== Danio rerio Myosin heavy chain 7 (myh7) ==

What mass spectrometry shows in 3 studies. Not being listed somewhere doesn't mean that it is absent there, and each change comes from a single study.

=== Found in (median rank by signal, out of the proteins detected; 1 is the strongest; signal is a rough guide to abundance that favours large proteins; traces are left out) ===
- heart  no. 51 of 1200 (1 study)
- embryo  no. 310 of 7700 (1 study)
- eye  no. 1000 of 2700 (1 study)

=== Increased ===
- bbs1 knockout vs wild type — whole eyes of adult zebrafish — 2.4-fold (n=4)